serS, Serine--tRNA ligase in Proteus mirabilis

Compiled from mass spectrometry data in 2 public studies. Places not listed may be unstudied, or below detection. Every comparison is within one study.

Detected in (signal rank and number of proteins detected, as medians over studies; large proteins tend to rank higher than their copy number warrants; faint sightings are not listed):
- cultured cells	#100 of 1700 (1 study)
- biofilm (Proteus mirabilis with Escherichia coli with Enterococcus faecalis)	#400 of 5700 (1 study)
- biofilm (Proteus mirabilis with Escherichia coli)	#390 of 5300 (1 study)
- biofilm (Proteus mirabilis with Enterococcus faecalis)	#420 of 5000 (1 study)